A0A3Q2TT45 Uncharacterized protein in Gallus gallus

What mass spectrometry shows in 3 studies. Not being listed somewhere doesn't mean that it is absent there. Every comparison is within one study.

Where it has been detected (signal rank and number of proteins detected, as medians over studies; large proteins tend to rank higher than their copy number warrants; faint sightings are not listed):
bursa of Fabricius (Gallus gallus with Reticuloendotheliosis virus) | #2200 of 5600 (1 study)
midbrain | #2800 of 5800 (1 study)
chondrogenic micromass culture | #3700 of 5900 (1 study)

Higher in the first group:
chondrogenic micromass cultures from chicken embryonic limb bud chondroprogenitor cells | day 15 vs day 1 of chondrogenic culture | 1.8x (n=3)
chondrogenic micromass cultures from chicken embryonic limb bud chondroprogenitor cells | day 6 vs day 1 of chondrogenic culture | 2.4x (n=3)